Title: Akkermansia muciniphila nuoC NADH-quinone oxidoreductase subunit C

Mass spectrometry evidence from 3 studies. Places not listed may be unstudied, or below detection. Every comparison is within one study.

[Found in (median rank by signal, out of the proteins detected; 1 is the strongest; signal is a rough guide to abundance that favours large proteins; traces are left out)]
- cultured cells | #330 of 950 (2 studies, 220 to 440)
- feces (Mus musculus with Bacteroides caecimuris with Akkermansia muciniphila) | #870 of 3900 (1 study)

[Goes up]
- added Akkermansia muciniphila vs Bacteroides caecimuris alone, in Hsp60-deleted mice — feces of gnotobiotic mice colonized with Bacteroides caecimuris — quantified only in Hsp60 deletion, +Akkermansia (n=6)